# Aedes aegypti AaeL_AAEL008105 Glutamate--cysteine ligase

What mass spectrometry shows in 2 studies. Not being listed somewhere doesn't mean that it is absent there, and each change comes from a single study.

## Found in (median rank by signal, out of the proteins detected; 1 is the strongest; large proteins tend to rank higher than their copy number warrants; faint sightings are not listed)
midgut — #780 of 2900 (1 study)
Aag-2 cells — #790 of 1400 (1 study)
Aag-2 cells (Aedes aegypti with Chikungunya virus) — #830 of 1300 (1 study)